Title: J domain-containing protein (LOC100799701) in Glycine max [I1JQQ6]

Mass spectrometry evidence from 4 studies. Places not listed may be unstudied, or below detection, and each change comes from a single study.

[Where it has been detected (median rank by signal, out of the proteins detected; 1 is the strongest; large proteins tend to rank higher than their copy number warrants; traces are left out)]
radicle | #1500 of 3100 (1 study)
leaf | #2700 of 7200 (1 study)
alternative protein food | #2100 of 4300 (1 study)
root | #3300 of 5500 (1 study)